**I79_016345, Succinyl-CoA ligase, Cricetulus griseus [G3HZ50]**

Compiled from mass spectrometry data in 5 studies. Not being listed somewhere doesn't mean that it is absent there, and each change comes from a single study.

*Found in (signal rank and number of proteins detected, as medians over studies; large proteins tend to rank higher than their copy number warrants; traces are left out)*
  CHO-K1GS cells | no. 550 of 4700 (1 study)
  CHO-K1 cells | no. 1100 of 4400 (3 studies, 530 to 1400)
  V79 cells | no. 1400 of 2200 (1 study)

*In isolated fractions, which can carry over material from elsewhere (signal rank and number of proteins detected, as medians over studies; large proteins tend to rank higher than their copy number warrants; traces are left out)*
  CHO cells, subcellular fractions pooled | no. 820 of 4600 (1 study)